Title: A0A3Q1MP10 – RRM domain-containing protein, Bos taurus

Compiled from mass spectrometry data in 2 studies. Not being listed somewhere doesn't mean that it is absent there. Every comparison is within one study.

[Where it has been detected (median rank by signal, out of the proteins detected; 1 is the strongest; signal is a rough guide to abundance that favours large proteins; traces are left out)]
- blastocyst  rank 1000 of 2000 (1 study)
- 8-12 cell embryo  rank 980 of 1600 (1 study)
- embryo  rank 1100 of 1700 (1 study)